Homo sapiens ANTKMT – Adenine nucleotide translocase lysine N-methyltransferase

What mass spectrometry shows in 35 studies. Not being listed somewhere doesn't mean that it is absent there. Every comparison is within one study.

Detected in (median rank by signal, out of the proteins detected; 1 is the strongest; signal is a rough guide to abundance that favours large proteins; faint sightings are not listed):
- germinal vesicle oocytes: no. 2800 of 6000 (1 study)
- 2-cell embryo: no. 2800 of 6100 (1 study)
- LS1034 cells: no. 4000 of 7900 (1 study)
- iPSC-derived macrophages: no. 4300 of 9100 (1 study)
- CD4+ T cells: no. 4200 of 7700 (1 study)
- PC-3 cells: no. 4400 of 7700 (2 studies, 2700 to 6000)
- A549 cells: no. 4600 of 8000 (2 studies, 3700 to 5400)
- blastocyst: no. 3900 of 5800 (1 study)
- valve interstitial cells: no. 4600 of 7600 (1 study)
- HMC3 cells: no. 4800 of 8100 (2 studies, 4400 to 5200)
- LNCaP cells: no. 5300 of 8800 (1 study)
- RC-K8 cells: no. 5100 of 7800 (1 study)
- HT-1080 cells: no. 5600 of 8900 (1 study)
- SK-MEL-2 cells: no. 5500 of 8000 (1 study)
- PANC-1 cells: no. 5800 of 8600 (1 study)
- U2OS cells: no. 5900 of 8700 (1 study)

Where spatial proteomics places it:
- mitochondrion: HEK293 cells

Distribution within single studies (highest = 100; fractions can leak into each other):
- autonomic ganglia cancer cell lines 100, upper aerodigestive tract cancer cell lines 76, pleura cancer cell lines 70, prostate cancer cell lines 70, down to haematopoietic and lymphoid cancer cell lines 30
- SK-BR-3 cells 100, LCC2 cells 69, HCC1954 cells 69, HCC1937 cells 65, down to HCC1187 cells 26
- MDA-MB-453 cells 100, MDA-MB-468 cells 90, HCC1937 cells 80, SUM185PE cells 70, down to HCC1599 cells 49
- MOLT-16 cells 100, TANOUE cells 83, Kasumi-10 cells 75, KOPN-8 cells 73, down to RPMI-8402 cells 10

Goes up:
- human induced pluripotent stem cells 201B7 vs human dermal fibroblasts HDF1388 in culture | iPSC 201B7 vs parental dermal fibroblasts | 5.4x (n=3)
- human Ff-I01 iPSCs differentiated into hepatocyte-like cells in 2D culture | day 13 of differentiation vs day 0 iPSCs | 2.2x (n=3)
- human Ff-I01 iPSCs differentiated into hepatocyte-like cells in 2D culture | day 17 of differentiation vs day 0 iPSCs | 5.3x (n=2)
- human Ff-I01 iPSCs differentiated into hepatocyte-like cells in 2D culture | day 21 of differentiation vs day 0 iPSCs | 7.1x (n=3)
- human K029A melanoma cells | chronic BRAF-inhibitor resistant vs parental, both DMSO-treated | 1.9x (n=3)
- in vitro differentiated human SGBS adipocytes | rosiglitazone vs DMSO (8 days) | 2.3x (n=3)

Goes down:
- human A431 epidermoid carcinoma cells | gefitinib (48 h) vs untreated, both with control siRNA | 1.8x (n=3)
- human A431 epidermoid carcinoma cells | gefitinib (48 h) vs untreated, both with BCL6 siRNA | 1.5x (n=3)
- human A549-ACE2 cells | SARS-CoV-2 infection (24 h) vs uninfected | 1.9x (n=2)
- cultured human cells (FamC set) | Torin vs DMSO | 1.3x (n=4)
- cultured human cells (FamB set) | Torin plus ATR inhibitor vs Torin alone | 1.6x (n=4)
- human HCT116 cells with auxin-inducible degron-tagged UPF1 | auxin-induced UPF1 depletion (18 h) vs DMSO | 1.7x (n=5)
- human HCT116 cells with auxin-inducible degron-tagged UPF1 | auxin-induced UPF1 depletion (24 h) vs DMSO | 2.3x (n=4)
- human HMC3 microglial cells | narciclasine (24 h) vs DMSO | 3.5x (n=3)
- human HMC3 microglial cells | Torin2 (24 h) vs DMSO | 5.1x (n=3)
- human HT-1080 fibrosarcoma cells | elesclomol with CuCl2 vs vehicle (DMSO) | 1.7x (n=3)
- human Huh7 hepatoma cells | 10 mM FAC with copper vs untreated | 1.8x (n=4)
- proliferative early-passage human IMR90 lung fibroblasts | DMAG-17 (3 days) vs untreated | 2.5x (n=3)
- proliferative early-passage human IMR90 lung fibroblasts | serum starvation (0.01% FBS, 1 day) vs complete medium | 2.3x (n=3)
- H9 human embryonic stem cells differentiating into induced neurons by NGN2 induction | day 4 vs day 0 of neuronal differentiation | 1.8x (n=2)
- H9 human embryonic stem cells differentiating into induced neurons by NGN2 induction | day 6 vs day 0 of neuronal differentiation | 1.8x (n=2)
- H9 human embryonic stem cells differentiating into induced neurons by NGN2 induction | day 8 vs day 0 of neuronal differentiation | 1.6x (n=2)
- H9 human embryonic stem cells differentiating into induced neurons by NGN2 induction | day 10 vs day 0 of neuronal differentiation | 1.5x (n=2)
- H9 human embryonic stem cells differentiating into induced neurons by NGN2 induction | day 12 vs day 0 of neuronal differentiation | 2x (n=2)
- human iPSC-derived macrophages (KOLF2 line) differentiated in culture | LPS (24 h) vs unstimulated | 2x (n=3)
- human K029A melanoma cells | pitavastatin (24 h) vs DMSO, in BRAF-inhibitor resistant cells | 1.3x (n=3)
- human LNCaP cells | compound T (48 h) vs DMSO | 3.8x (n=3)
- human LX2 hepatic stellate cells | A-83-01 vs no inhibitor, both with TGFb | 1.6x (n=3)
- human NCI-H1944 lung adenocarcinoma cells | IFN-γ (48 h) vs no IFN-γ, both with negative control siRNA | 1.9x (n=3)
- human NCI-H1944 lung adenocarcinoma cells | IFN-γ (48 h) vs no IFN-γ, both with PTP4A1 siRNA | 1.8x (n=3)
- human NCI-H660 cells | compound T (48 h) vs DMSO | 1.6x (n=3)
- human PC3 cells | compound T (48 h) vs DMSO | quantified only in PC3 DMSO (n=3)
- human SK-MEL-2 melanoma cells | CDS2 knockout vs control sgRNA | 1.7x (n=4)
- human SW1222 colorectal cancer cells | hypoxia vs normoxia, both at pH 6.4 | 3.5x (n=3)
- human SW1222 colorectal cancer cells | acidic pH 6.4 vs pH 7.4, both in hypoxia | 3.7x (n=3)